Title: Non-specific serine/threonine protein kinase (DAPK1) in Gallus gallus

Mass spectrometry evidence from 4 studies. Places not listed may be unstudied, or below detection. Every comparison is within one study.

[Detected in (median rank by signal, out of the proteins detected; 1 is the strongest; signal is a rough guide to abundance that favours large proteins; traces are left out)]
DT40 cells — no. 1000 of 5100 (2 studies, 770 to 1300)
bursa of Fabricius (Gallus gallus with Reticuloendotheliosis virus) — no. 3400 of 5600 (1 study)

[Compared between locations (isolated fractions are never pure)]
migrasomes (collagen) vs cell body, in Gallus gallus embryo cells: 1.4x lower (n=3)
migrasomes (trypsin) vs cell body, in Gallus gallus embryo cells: 1.8x lower (n=2)